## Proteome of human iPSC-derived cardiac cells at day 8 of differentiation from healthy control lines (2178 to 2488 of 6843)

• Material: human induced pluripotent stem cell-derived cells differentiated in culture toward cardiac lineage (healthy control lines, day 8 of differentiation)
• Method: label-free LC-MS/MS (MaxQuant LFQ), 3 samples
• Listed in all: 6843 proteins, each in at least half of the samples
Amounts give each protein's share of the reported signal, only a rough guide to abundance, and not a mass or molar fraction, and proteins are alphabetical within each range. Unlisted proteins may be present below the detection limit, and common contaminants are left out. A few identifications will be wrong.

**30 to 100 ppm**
• AARSD1
• AATF
• ACADS
• ACBD3
• ACSF3
• ACSS3
• ACTN4
• ACY1
• ADPGK
• AHCYL1
• ANAPC1
• ANKFY1
• APP
• ARF5
• ARFIP1
• ARHGAP17
• ARHGAP35
• ARMC6
• ARMCX3
• ATG2A
• ATP6V0D1
• ATP6V1H
• BACC1
• BGN
• BTAF1
• CA2
• CARS2
• CCDC124
• CCDC80
• CD59
• CDH13
• CEP170
• CHD2
• CHLSN
• CHMP1A
• CHMP1B
• CHMP2A
• CIAO1
• CKM
• CLPTM1
• CLUH
• CMSS1
• COL4A2
• COLGALT2
• COPZ1
• COQ9
• CPVL
• CROCC
• CSTF3
• CTCF
• CUL4B
• CUTA
• CWC22
• CWC27
• DBNL
• DCAKD
• DCXR
• DDX41
• DGLUCY
• DHTKD1
• DHX29
• DHX38
• DPH5
• DPP3
• DPYSL4
• DRG2
• EDC3
• EHMT1
• EHMT2
• EIF2B3
• EIF2B4
• ELP2
• EMC2
• EMC3
• ERC1
• ERMP1
• EXOC5
• EXOSC2
• EXOSC7
• FABP3
• FAM50A
• FANCD2
• FAT1
• FECH
• FKBP1A
• FNTA
• FOXK1
• GALE
• GAPVD1
• GCA
• GFUS
• GJA1
• GNG12
• GOLPH3
• GPC6
• GPS1
• GPX7
• GRB2
• GRWD1
• GSTM4
• GTF3C2
• HACL1
• HCCS
• HGS
• HMGN4
• HPF1
• HS2ST1
• HSPA13
• INTS4
• IPO11
• ISG15
• ITGA6
• IWS1
• JPT1
• KAT7
• KIF11
• KIF5C
• KLC4
• L2HGDH
• LANCL1
• LCK
• LCLAT1
• LEMD2
• LEO1
• LGMN
• LIG1
• LMAN2L
• LMOD1
• LNPEP
• LNPK
• LOXL2
• LRATD2
• LSM12
• LSM14A
• LSM6
• LUZP1
• MAIP1
• MAPK7
• MCCC1
• MCRS1
• MED27
• MED4
• MEIS1
• MFN2
• MLH1
• MPRIP
• MRPL1
• MRPL11
• MRPL15
• MRPL21
• MRPL24
• MRPL4
• MRPL43
• MRPL53
• MRPS16
• MRPS26
• MRPS28
• MRPS6
• MRTO4
• MT-CO3
• MTAP
• MXRA7
• MYCBP
• NAV1
• NAXE
• NBAS
• NCAPH
• NCOA5
• NDC1
• NDRG2
• NDUFA2
• NDUFB4
• NDUFC2
• NDUFS4
• NDUFS6
• NDUFS8
• NEB
• NEMF
• NHLRC2
• NIP7
• NMD3
• NPC2
• NUDT4
• NUP37
• OBSL1
• ORC2
• OXA1L
• P4HA2
• PACS1
• PACSIN2
• PAK1IP1
• PANK4
• PARN
• PARP4
• PBDC1
• PDPR
• PDXDC1
• PFDN1
• PFDN5
• PHF6
• PHPT1
• PICALM
• PIGT
• PIN1
• PKN2
• PLA2G6
• PLCG1
• PLPBP
• PLRG1
• PMVK
• PNKP
• POFUT1
• POLD2
• POLR1C
• POLR1E
• POLR2C
• POLR2J2/POLR2J/POLR2J3
• POSTN
• PPAN
• PPP1R7
• PPP2R5E
• PSMD9
• PSPH
• PTPA
• PURB
• PUS1
• PWP1
• QRICH1
• RAB11FIP1
• RAB8A
• RAP1GDS1
• RBM3
• RBM34
• RER1
• REXO1
• RFC1
• RIC8A
• RIOX1
• ROCK1
• ROCK2
• RRP7A
• RRP9
• RTCA
• S100A6
• SCAF1
• SCO1
• SEC23B
• SENP3
• SEPTIN3
• SF3B6
• SGTA
• SH3PXD2B
• SLC20A2
• SLC25A25
• SLIT2
• SMAD2
• SMC5
• SNRPC
• SNRPF
• SNW1
• SNX1
• SPCS1
• SPTBN2
• SREK1
• SRPK1
• SSBP3
• STRN4
• STUB1
• STX5
• STXBP3
• SUPV3L1
• SYPL1
• TACO1
• TELO2
• TES
• TFG
• TIMM13
• TKFC
• TM9SF4
• TMA16
• TMX4
• TOR1AIP2
• TPX2
• TRIM55
• TRMT112
• TRMT5
• TUBGCP2
• TXLNA
• UACA
• UBE2D3/UBE2D2
• UBQLN1
• UBR5
• UCHL5
• UFSP2
• UHRF1
• USP11
• USP24
• USP28
• USP48
• UTP11
• VAMP5
• VBP1
• VIL1
• VIPAS39
• VPS45
• VWA8
• WDR46
• WDR77
• XPO4
• YME1L1
• YTHDF3